Subcellular localisation map of proteins in human Flp-In 293 cells with the golgin GCC88 anchored to mitochondria [1-203 of 2438]

GCC88 is a golgin, a long coiled-coil tether on the trans-Golgi network that captures incoming vesicles derived from endosomes. In these human Flp-In 293 cells, doxycycline induced a version of GCC88 fused to a mitochondrial anchor, so vesicles it normally captures are rerouted to mitochondria. The cells were fractionated by differential ultracentrifugation and the fractions measured with tandem mass tags (LOPIT-DC). Each protein was assigned to an organelle by comparing its sedimentation profile with those of marker proteins.

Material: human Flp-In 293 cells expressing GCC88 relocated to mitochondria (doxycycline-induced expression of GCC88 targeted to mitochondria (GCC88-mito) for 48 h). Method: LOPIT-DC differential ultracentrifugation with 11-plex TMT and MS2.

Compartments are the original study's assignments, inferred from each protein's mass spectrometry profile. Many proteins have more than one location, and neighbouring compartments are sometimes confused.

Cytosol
{"Gene name": "AACS", "Accession": "Q86V21", "Name": "Acetoacetyl-CoA synthetase", "Note": ""}
{"Gene name": "AAGAB", "Accession": "Q6PD74", "Name": "Alpha- and gamma-adaptin-binding protein p34", "Note": ""}
{"Gene name": "AAMP", "Accession": "Q13685", "Name": "Angio-associated migratory cell protein", "Note": ""}
{"Gene name": "AARS1", "Accession": "P49588", "Name": "Alanine--tRNA ligase, cytoplasmic", "Note": ""}
{"Gene name": "AARSD1", "Accession": "Q9BTE6", "Name": "Alanyl-tRNA editing protein Aarsd1", "Note": ""}
{"Gene name": "AASDHPPT", "Accession": "Q9NRN7", "Name": "L-aminoadipate-semialdehyde dehydrogenase-phosphopantetheinyl transferase", "Note": ""}
{"Gene name": "ABRACL", "Accession": "Q9P1F3", "Name": "Costars family protein ABRACL", "Note": ""}
{"Gene name": "ACAT2", "Accession": "Q9BWD1", "Name": "Acetyl-CoA acetyltransferase, cytosolic", "Note": ""}
{"Gene name": "ACO1", "Accession": "P21399", "Name": "Cytoplasmic aconitate hydratase", "Note": ""}
{"Gene name": "ACOT7", "Accession": "O00154", "Name": "Cytosolic acyl coenzyme A thioester hydrolase", "Note": ""}
{"Gene name": "ACP1", "Accession": "P24666", "Name": "Low molecular weight phosphotyrosine protein phosphatase", "Note": ""}
{"Gene name": "ADH5", "Accession": "P11766", "Name": "Alcohol dehydrogenase class-3", "Note": ""}
{"Gene name": "ADI1", "Accession": "Q9BV57", "Name": "Acireductone dioxygenase", "Note": ""}
{"Gene name": "ADK", "Accession": "P55263", "Name": "Adenosine kinase", "Note": ""}
{"Gene name": "ADSS2", "Accession": "P30520", "Name": "Adenylosuccinate synthetase isozyme 2", "Note": ""}
{"Gene name": "AHSA1", "Accession": "O95433", "Name": "Activator of 90 kDa heat shock protein ATPase homolog 1", "Note": ""}
{"Gene name": "AIP", "Accession": "O00170", "Name": "AH receptor-interacting protein", "Note": ""}
{"Gene name": "AK1", "Accession": "P00568", "Name": "Adenylate kinase isoenzyme 1", "Note": ""}
{"Gene name": "AK6", "Accession": "Q9Y3D8", "Name": "Adenylate kinase isoenzyme 6", "Note": ""}
{"Gene name": "AKAP12", "Accession": "Q02952", "Name": "A-kinase anchor protein 12", "Note": ""}
{"Gene name": "AKR1A1", "Accession": "P14550", "Name": "Aldo-keto reductase family 1 member A1", "Note": ""}
{"Gene name": "AKR1B1", "Accession": "P15121", "Name": "Aldo-keto reductase family 1 member B1", "Note": ""}
{"Gene name": "AKT1", "Accession": "P31749", "Name": "RAC-alpha serine/threonine-protein kinase", "Note": ""}
{"Gene name": "ALDH1A2", "Accession": "O94788", "Name": "Retinal dehydrogenase 2", "Note": ""}
{"Gene name": "ANKRD28", "Accession": "O15084", "Name": "Serine/threonine-protein phosphatase 6 regulatory ankyrin repeat subunit A", "Note": ""}
{"Gene name": "ANP32A", "Accession": "P39687", "Name": "Acidic leucine-rich nuclear phosphoprotein 32 family member A", "Note": ""}
{"Gene name": "ANP32E", "Accession": "Q9BTT0", "Name": "Acidic leucine-rich nuclear phosphoprotein 32 family member E", "Note": ""}
{"Gene name": "ANXA1", "Accession": "P04083", "Name": "Annexin A1", "Note": ""}
{"Gene name": "ANXA4", "Accession": "P09525", "Name": "Annexin A4", "Note": "UniProt gives zymogen granule membrane"}
{"Gene name": "ANXA5", "Accession": "P08758", "Name": "Annexin A5", "Note": ""}
{"Gene name": "ANXA7", "Accession": "P20073", "Name": "Annexin A7", "Note": ""}
{"Gene name": "APEH", "Accession": "P13798", "Name": "Acylamino-acid-releasing enzyme", "Note": ""}
{"Gene name": "APIP", "Accession": "Q96GX9", "Name": "Methylthioribulose-1-phosphate dehydratase", "Note": ""}
{"Gene name": "APRT", "Accession": "P07741", "Name": "Adenine phosphoribosyltransferase", "Note": ""}
{"Gene name": "ARHGAP1", "Accession": "Q07960", "Name": "Rho GTPase-activating protein 1", "Note": ""}
{"Gene name": "ARHGDIA", "Accession": "P52565", "Name": "Rho GDP-dissociation inhibitor 1", "Note": ""}
{"Gene name": "ARHGEF10", "Accession": "O15013", "Name": "Rho guanine nucleotide exchange factor 10", "Note": ""}
{"Gene name": "ARIH1", "Accession": "Q9Y4X5", "Name": "E3 ubiquitin-protein ligase ARIH1", "Note": ""}
{"Gene name": "ARIH2", "Accession": "O95376", "Name": "E3 ubiquitin-protein ligase ARIH2", "Note": ""}
{"Gene name": "ARL2BP", "Accession": "Q9Y2Y0", "Name": "ADP-ribosylation factor-like protein 2-binding protein", "Note": ""}
{"Gene name": "ARL3", "Accession": "P36405", "Name": "ADP-ribosylation factor-like protein 3", "Note": ""}
{"Gene name": "ARMC6", "Accession": "Q6NXE6", "Name": "Armadillo repeat-containing protein 6", "Note": ""}
{"Gene name": "ARMT1", "Accession": "Q9H993", "Name": "Damage-control phosphatase ARMT1", "Note": ""}
{"Gene name": "ARPIN", "Accession": "Q7Z6K5", "Name": "Arpin", "Note": "UniProt gives cell projection and lamellipodium"}
{"Gene name": "ASB6", "Accession": "Q9NWX5", "Name": "Ankyrin repeat and SOCS box protein 6", "Note": ""}
{"Gene name": "ASNS", "Accession": "P08243", "Name": "Asparagine synthetase [glutamine-hydrolyzing]", "Note": ""}
{"Gene name": "ATE1", "Accession": "O95260", "Name": "Arginyl-tRNA--protein transferase 1", "Note": ""}
{"Gene name": "ATG3", "Accession": "Q9NT62", "Name": "Ubiquitin-like-conjugating enzyme ATG3", "Note": ""}
{"Gene name": "ATG4B", "Accession": "Q9Y4P1", "Name": "Cysteine protease ATG4B", "Note": ""}
{"Gene name": "ATIC", "Accession": "P31939", "Name": "Bifunctional purine biosynthesis protein ATIC", "Note": ""}
{"Gene name": "ATXN10", "Accession": "Q9UBB4", "Name": "Ataxin-10", "Note": ""}
{"Gene name": "ATXN3", "Accession": "P54252", "Name": "Ataxin-3", "Note": "UniProt gives nucleus and lysosome"}
{"Gene name": "BAG4", "Accession": "O95429", "Name": "BAG family molecular chaperone regulator 4", "Note": ""}
{"Gene name": "BCAT1", "Accession": "P54687", "Name": "Branched-chain-amino-acid aminotransferase, cytosolic", "Note": ""}
{"Gene name": "BCCIP", "Accession": "Q9P287", "Name": "BRCA2 and CDKN1A-interacting protein", "Note": ""}
{"Gene name": "BID", "Accession": "P55957", "Name": "BH3-interacting domain death agonist", "Note": ""}
{"Gene name": "BLVRA", "Accession": "P53004", "Name": "Biliverdin reductase A", "Note": ""}
{"Gene name": "BLVRB", "Accession": "P30043", "Name": "Flavin reductase (NADPH)", "Note": ""}
{"Gene name": "BOLA2", "Accession": "Q9H3K6", "Name": "BolA-like protein 2", "Note": ""}
{"Gene name": "BPNT1", "Accession": "O95861", "Name": "3'(2'),5'-bisphosphate nucleotidase 1", "Note": ""}
{"Gene name": "BRAT1", "Accession": "Q6PJG6", "Name": "Integrator complex assembly factor BRAT1", "Note": ""}
{"Gene name": "C5orf22", "Accession": "Q49AR2", "Name": "UPF0489 protein C5orf22", "Note": ""}
{"Gene name": "CA2", "Accession": "P00918", "Name": "Carbonic anhydrase 2", "Note": ""}
{"Gene name": "CA8", "Accession": "P35219", "Name": "Carbonic anhydrase-related protein", "Note": ""}
{"Gene name": "CAMK1", "Accession": "Q14012", "Name": "Calcium/calmodulin-dependent protein kinase type 1", "Note": ""}
{"Gene name": "CAMK4", "Accession": "Q16566", "Name": "Calcium/calmodulin-dependent protein kinase type IV", "Note": ""}
{"Gene name": "CAMKK2", "Accession": "Q96RR4", "Name": "Calcium/calmodulin-dependent protein kinase kinase 2", "Note": ""}
{"Gene name": "CAND2", "Accession": "O75155", "Name": "Cullin-associated NEDD8-dissociated protein 2", "Note": "UniProt gives nucleus"}
{"Gene name": "CAPN1", "Accession": "P07384", "Name": "Calpain-1 catalytic subunit", "Note": ""}
{"Gene name": "CAPN2", "Accession": "P17655", "Name": "Calpain-2 catalytic subunit", "Note": ""}
{"Gene name": "CAPNS1", "Accession": "P04632", "Name": "Calpain small subunit 1", "Note": ""}
{"Gene name": "CARHSP1", "Accession": "Q9Y2V2", "Name": "Calcium-regulated heat-stable protein 1", "Note": ""}
{"Gene name": "CARS1", "Accession": "P49589", "Name": "Cysteine--tRNA ligase, cytoplasmic", "Note": ""}
{"Gene name": "CASP3", "Accession": "P42574", "Name": "Caspase-3", "Note": ""}
{"Gene name": "CASP7", "Accession": "P55210", "Name": "Caspase-7", "Note": ""}
{"Gene name": "CASP8", "Accession": "Q14790", "Name": "Caspase-8", "Note": ""}
{"Gene name": "CBR1", "Accession": "P16152", "Name": "Carbonyl reductase [NADPH] 1", "Note": ""}
{"Gene name": "CBR3", "Accession": "O75828", "Name": "Carbonyl reductase [NADPH] 3", "Note": ""}
{"Gene name": "CCDC117", "Accession": "Q8IWD4", "Name": "Coiled-coil domain-containing protein 117", "Note": ""}
{"Gene name": "CDK4", "Accession": "P11802", "Name": "Cyclin-dependent kinase 4", "Note": ""}
{"Gene name": "CDK6", "Accession": "Q00534", "Name": "Cyclin-dependent kinase 6", "Note": ""}
{"Gene name": "CERT1", "Accession": "Q9Y5P4", "Name": "Ceramide transfer protein", "Note": ""}
{"Gene name": "CFDP1", "Accession": "Q9UEE9", "Name": "Craniofacial development protein 1", "Note": "UniProt gives chromosome and centromere"}
{"Gene name": "CHEK2", "Accession": "O96017", "Name": "Serine/threonine-protein kinase Chk2", "Note": "UniProt gives nucleus and pml body"}
{"Gene name": "CHM", "Accession": "P24386", "Name": "Rab proteins geranylgeranyltransferase component A 1", "Note": ""}
{"Gene name": "CHML", "Accession": "P26374", "Name": "Rab proteins geranylgeranyltransferase component A 2", "Note": ""}
{"Gene name": "CHMP4A", "Accession": "Q9BY43", "Name": "Charged multivesicular body protein 4a", "Note": ""}
{"Gene name": "CHMP7", "Accession": "Q8WUX9", "Name": "Charged multivesicular body protein 7", "Note": ""}
{"Gene name": "CHORDC1", "Accession": "Q9UHD1", "Name": "Cysteine and histidine-rich domain-containing protein 1", "Note": ""}
{"Gene name": "CIAO1", "Accession": "O76071", "Name": "Probable cytosolic iron-sulfur protein assembly protein CIAO1", "Note": ""}
{"Gene name": "CIAPIN1", "Accession": "Q6FI81", "Name": "Anamorsin", "Note": ""}
{"Gene name": "CKB", "Accession": "P12277", "Name": "Creatine kinase B-type", "Note": ""}
{"Gene name": "CLIC1", "Accession": "O00299", "Name": "Chloride intracellular channel protein 1", "Note": ""}
{"Gene name": "CMPK1", "Accession": "P30085", "Name": "UMP-CMP kinase", "Note": ""}
{"Gene name": "CNDP2", "Accession": "Q96KP4", "Name": "Cytosolic non-specific dipeptidase", "Note": ""}
{"Gene name": "COASY", "Accession": "Q13057", "Name": "Bifunctional coenzyme A synthase", "Note": ""}
{"Gene name": "CORO7", "Accession": "P57737", "Name": "Coronin-7", "Note": ""}
{"Gene name": "COTL1", "Accession": "Q14019", "Name": "Coactosin-like protein", "Note": ""}
{"Gene name": "CPNE1", "Accession": "Q99829", "Name": "Copine-1", "Note": ""}
{"Gene name": "CPNE3", "Accession": "O75131", "Name": "Copine-3", "Note": ""}
{"Gene name": "CPPED1", "Accession": "Q9BRF8", "Name": "Serine/threonine-protein phosphatase CPPED1", "Note": ""}
{"Gene name": "CRABP2", "Accession": "P29373", "Name": "Cellular retinoic acid-binding protein 2", "Note": ""}
{"Gene name": "CRK", "Accession": "P46108", "Name": "Adapter molecule crk", "Note": ""}
{"Gene name": "CRLF3", "Accession": "Q8IUI8", "Name": "Cytokine receptor-like factor 3", "Note": ""}
{"Gene name": "CSNK2B", "Accession": "P67870", "Name": "Casein kinase II subunit beta", "Note": "UniProt gives nucleus"}
{"Gene name": "CTH", "Accession": "P32929", "Name": "Cystathionine gamma-lyase", "Note": ""}
{"Gene name": "CYRIB", "Accession": "Q9NUQ9", "Name": "CYFIP-related Rac1 interactor B", "Note": "UniProt gives membrane and mitochondrion"}
{"Gene name": "DBI", "Accession": "P07108", "Name": "Acyl-CoA-binding protein", "Note": "UniProt gives endoplasmic reticulum and Golgi"}
{"Gene name": "DCAF8", "Accession": "Q5TAQ9", "Name": "DDB1- and CUL4-associated factor 8", "Note": ""}
{"Gene name": "DCK", "Accession": "P27707", "Name": "Deoxycytidine kinase", "Note": "UniProt gives nucleus"}
{"Gene name": "DCPS", "Accession": "Q96C86", "Name": "m7GpppX diphosphatase", "Note": ""}
{"Gene name": "DCTPP1", "Accession": "Q9H773", "Name": "dCTP pyrophosphatase 1", "Note": ""}
{"Gene name": "DDHD2", "Accession": "O94830", "Name": "Triacylglycerol hydrolase DDHD2", "Note": ""}
{"Gene name": "DDI2", "Accession": "Q5TDH0", "Name": "Protein DDI1 homolog 2", "Note": ""}
{"Gene name": "DDT", "Accession": "P30046", "Name": "D-dopachrome decarboxylase", "Note": ""}
{"Gene name": "DFFA", "Accession": "O00273", "Name": "DNA fragmentation factor subunit alpha", "Note": ""}
{"Gene name": "DHFR", "Accession": "P00374", "Name": "Dihydrofolate reductase", "Note": ""}
{"Gene name": "DHPS", "Accession": "P49366", "Name": "Deoxyhypusine synthase", "Note": ""}
{"Gene name": "DIAPH1", "Accession": "O60610", "Name": "Protein diaphanous homolog 1", "Note": ""}
{"Gene name": "DNPH1", "Accession": "O43598", "Name": "5-hydroxymethyl-dUMP N-hydrolase", "Note": ""}
{"Gene name": "DOHH", "Accession": "Q9BU89", "Name": "Deoxyhypusine hydroxylase", "Note": ""}
{"Gene name": "DPP3", "Accession": "Q9NY33", "Name": "Dipeptidyl peptidase 3", "Note": ""}
{"Gene name": "DUS1L", "Accession": "Q6P1R4", "Name": "tRNA-dihydrouridine(16/17) synthase [NAD(P)(+)]-like", "Note": ""}
{"Gene name": "DUS3L", "Accession": "Q96G46", "Name": "tRNA-dihydrouridine(47) synthase [NAD(P)(+)]-like", "Note": ""}
{"Gene name": "DUSP3", "Accession": "P51452", "Name": "Dual specificity protein phosphatase 3", "Note": ""}
{"Gene name": "DUT", "Accession": "P33316", "Name": "Deoxyuridine 5'-triphosphate nucleotidohydrolase, mitochondrial", "Note": "UniProt gives nucleus and mitochondrion"}
{"Gene name": "EML2", "Accession": "O95834", "Name": "Echinoderm microtubule-associated protein-like 2", "Note": ""}
{"Gene name": "ENOPH1", "Accession": "Q9UHY7", "Name": "Enolase-phosphatase E1", "Note": ""}
{"Gene name": "ESD", "Accession": "P10768", "Name": "S-formylglutathione hydrolase", "Note": ""}
{"Gene name": "FABP5", "Accession": "Q01469", "Name": "Fatty acid-binding protein 5", "Note": ""}
{"Gene name": "FAF1", "Accession": "Q9UNN5", "Name": "FAS-associated factor 1", "Note": "UniProt gives nucleus"}
{"Gene name": "FAH", "Accession": "P16930", "Name": "Fumarylacetoacetase", "Note": ""}
{"Gene name": "FAIM", "Accession": "Q9NVQ4", "Name": "Fas apoptotic inhibitory molecule 1", "Note": ""}
{"Gene name": "FAM169A", "Accession": "Q9Y6X4", "Name": "Soluble lamin-associated protein of 75 kDa", "Note": "UniProt gives nucleus"}
{"Gene name": "FBXO22", "Accession": "Q8NEZ5", "Name": "F-box only protein 22", "Note": ""}
{"Gene name": "FDPS", "Accession": "P14324", "Name": "Farnesyl pyrophosphate synthase", "Note": ""}
{"Gene name": "FKBP1A", "Accession": "P62942", "Name": "Peptidyl-prolyl cis-trans isomerase FKBP1A", "Note": ""}
{"Gene name": "FKBP5", "Accession": "Q13451", "Name": "Peptidyl-prolyl cis-trans isomerase FKBP5", "Note": ""}
{"Gene name": "FNTA", "Accession": "P49354", "Name": "Protein farnesyltransferase/geranylgeranyltransferase type-1 subunit alpha", "Note": ""}
{"Gene name": "FTO", "Accession": "Q9C0B1", "Name": "Alpha-ketoglutarate-dependent dioxygenase FTO", "Note": ""}
{"Gene name": "G6PD", "Accession": "P11413", "Name": "Glucose-6-phosphate 1-dehydrogenase", "Note": ""}
{"Gene name": "GALE", "Accession": "Q14376", "Name": "UDP-glucose 4-epimerase", "Note": ""}
{"Gene name": "GALK1", "Accession": "P51570", "Name": "Galactokinase", "Note": ""}
{"Gene name": "GAPVD1", "Accession": "Q14C86", "Name": "GTPase-activating protein and VPS9 domain-containing protein 1", "Note": "UniProt gives membrane and endosome"}
{"Gene name": "GART", "Accession": "P22102", "Name": "Trifunctional purine biosynthetic protein adenosine-3", "Note": ""}
{"Gene name": "GBE1", "Accession": "Q04446", "Name": "1,4-alpha-glucan-branching enzyme", "Note": ""}
{"Gene name": "GCLC", "Accession": "P48506", "Name": "Glutamate--cysteine ligase catalytic subunit", "Note": ""}
{"Gene name": "GCLM", "Accession": "P48507", "Name": "Glutamate--cysteine ligase regulatory subunit", "Note": ""}
{"Gene name": "GGCT", "Accession": "O75223", "Name": "Gamma-glutamylcyclotransferase", "Note": ""}
{"Gene name": "GGPS1", "Accession": "O95749", "Name": "Geranylgeranyl pyrophosphate synthase", "Note": ""}
{"Gene name": "GINS3", "Accession": "Q9BRX5", "Name": "DNA replication complex GINS protein PSF3", "Note": "UniProt gives nucleus and chromosome"}
{"Gene name": "GINS4", "Accession": "Q9BRT9", "Name": "DNA replication complex GINS protein SLD5", "Note": ""}
{"Gene name": "GLMN", "Accession": "Q92990", "Name": "Glomulin", "Note": ""}
{"Gene name": "GLO1", "Accession": "Q04760", "Name": "Lactoylglutathione lyase", "Note": ""}
{"Gene name": "GLOD4", "Accession": "Q9HC38", "Name": "Glyoxalase domain-containing protein 4", "Note": "UniProt gives mitochondrion"}
{"Gene name": "GLRX", "Accession": "P35754", "Name": "Glutaredoxin-1", "Note": ""}
{"Gene name": "GLRX3", "Accession": "O76003", "Name": "Glutaredoxin-3", "Note": ""}
{"Gene name": "GMDS", "Accession": "O60547", "Name": "GDP-mannose 4,6 dehydratase", "Note": ""}
{"Gene name": "GMFB", "Accession": "P60983", "Name": "Glia maturation factor beta", "Note": ""}
{"Gene name": "GMPPB", "Accession": "Q9Y5P6", "Name": "Mannose-1-phosphate guanylyltransferase catalytic subunit beta", "Note": ""}
{"Gene name": "GMPR2", "Accession": "Q9P2T1", "Name": "GMP reductase 2", "Note": ""}
{"Gene name": "GNE", "Accession": "Q9Y223", "Name": "Bifunctional UDP-N-acetylglucosamine 2-epimerase/N-acetylmannosamine kinase", "Note": ""}
{"Gene name": "GNPDA1", "Accession": "P46926", "Name": "Glucosamine-6-phosphate deaminase 1", "Note": ""}
{"Gene name": "GON7", "Accession": "Q9BXV9", "Name": "EKC/KEOPS complex subunit GON7", "Note": "UniProt gives nucleus"}
{"Gene name": "GORASP2", "Accession": "Q9H8Y8", "Name": "Golgi reassembly-stacking protein 2", "Note": "UniProt gives Golgi and endoplasmic reticulum"}
{"Gene name": "GOT1", "Accession": "P17174", "Name": "Aspartate aminotransferase, cytoplasmic", "Note": ""}
{"Gene name": "GSS", "Accession": "P48637", "Name": "Glutathione synthetase", "Note": ""}
{"Gene name": "GSTM3", "Accession": "P21266", "Name": "Glutathione S-transferase Mu 3", "Note": ""}
{"Gene name": "GSTO1", "Accession": "P78417", "Name": "Glutathione S-transferase omega-1", "Note": ""}
{"Gene name": "HARS1", "Accession": "P12081", "Name": "Histidine--tRNA ligase, cytoplasmic", "Note": ""}
{"Gene name": "HAT1", "Accession": "O14929", "Name": "Histone acetyltransferase type B catalytic subunit", "Note": ""}
{"Gene name": "HDDC2", "Accession": "Q7Z4H3", "Name": "5'-deoxynucleotidase HDDC2", "Note": ""}
{"Gene name": "HDGFL2", "Accession": "Q7Z4V5", "Name": "Hepatoma-derived growth factor-related protein 2", "Note": ""}
{"Gene name": "HEATR3", "Accession": "Q7Z4Q2", "Name": "HEAT repeat-containing protein 3", "Note": ""}
{"Gene name": "HEBP2", "Accession": "Q9Y5Z4", "Name": "Heme-binding protein 2", "Note": ""}
{"Gene name": "HGH1", "Accession": "Q9BTY7", "Name": "Protein HGH1 homolog", "Note": ""}
{"Gene name": "HIF1AN", "Accession": "Q9NWT6", "Name": "Hypoxia-inducible factor 1-alpha inhibitor", "Note": ""}
{"Gene name": "HIKESHI", "Accession": "Q53FT3", "Name": "Protein Hikeshi", "Note": ""}
{"Gene name": "HINT1", "Accession": "P49773", "Name": "Adenosine 5'-monophosphoramidase HINT1", "Note": ""}
{"Gene name": "HK2", "Accession": "P52789", "Name": "Hexokinase-2", "Note": ""}
{"Gene name": "HLCS", "Accession": "P50747", "Name": "Biotin--protein ligase", "Note": ""}
{"Gene name": "HMBS", "Accession": "P08397", "Name": "Porphobilinogen deaminase", "Note": ""}
{"Gene name": "HMGCS1", "Accession": "Q01581", "Name": "Hydroxymethylglutaryl-CoA synthase, cytoplasmic", "Note": ""}
{"Gene name": "HPRT1", "Accession": "P00492", "Name": "Hypoxanthine-guanine phosphoribosyltransferase", "Note": ""}
{"Gene name": "HSP90AB4P", "Accession": "Q58FF6", "Name": "Putative heat shock protein HSP 90-beta 4", "Note": ""}
{"Gene name": "HSPA1B", "Accession": "P0DMV9", "Name": "Heat shock 70 kDa protein 1B", "Note": ""}
{"Gene name": "HSPA4", "Accession": "P34932", "Name": "Heat shock 70 kDa protein 4", "Note": ""}
{"Gene name": "IDE", "Accession": "P14735", "Name": "Insulin-degrading enzyme", "Note": ""}
{"Gene name": "IDH1", "Accession": "O75874", "Name": "Isocitrate dehydrogenase [NADP] cytoplasmic", "Note": ""}
{"Gene name": "IFT25", "Accession": "Q9Y547", "Name": "Intraflagellar transport protein 25 homolog", "Note": "UniProt gives cell projection and cilium"}
{"Gene name": "IFT27", "Accession": "Q9BW83", "Name": "Intraflagellar transport protein 27 homolog", "Note": ""}
{"Gene name": "IGBP1", "Accession": "P78318", "Name": "Immunoglobulin-binding protein 1", "Note": ""}
{"Gene name": "IMPA1", "Accession": "P29218", "Name": "Inositol monophosphatase 1", "Note": ""}
{"Gene name": "IPO11", "Accession": "Q9UI26", "Name": "Importin-11", "Note": ""}
{"Gene name": "IPO4", "Accession": "Q8TEX9", "Name": "Importin-4", "Note": ""}
{"Gene name": "IPO9", "Accession": "Q96P70", "Name": "Importin-9", "Note": ""}
{"Gene name": "IRGQ", "Accession": "Q8WZA9", "Name": "Immunity-related GTPase family Q protein", "Note": ""}
{"Gene name": "ISOC1", "Accession": "Q96CN7", "Name": "Isochorismatase domain-containing protein 1", "Note": ""}
{"Gene name": "ISYNA1", "Accession": "Q9NPH2", "Name": "Inositol-3-phosphate synthase 1", "Note": ""}
{"Gene name": "ITPA", "Accession": "Q9BY32", "Name": "Inosine triphosphate pyrophosphatase", "Note": ""}
{"Gene name": "JMJD6", "Accession": "Q6NYC1", "Name": "Bifunctional arginine demethylase and lysyl-hydroxylase JMJD6", "Note": ""}
{"Gene name": "JPT1", "Accession": "Q9UK76", "Name": "Jupiter microtubule associated homolog 1", "Note": ""}
{"Gene name": "KCTD12", "Accession": "Q96CX2", "Name": "BTB/POZ domain-containing protein KCTD12", "Note": "UniProt gives presynaptic cell membrane and postsynaptic cell membrane"}

The classes largely agree with known biology. Peroxisomal membrane proteins such as PEX11B, PEX16 and PXMP2 group with catalase, lysosomal proteins such as PSAP, NAGA and CTSL group together, and Golgi enzymes such as MAN1A1 and MGAT2 fall in the Golgi. Because the assignments rest on co-sedimentation, a few proteins end up in unexpected classes, for example the ESCRT-II subunit VPS25 in the nucleus.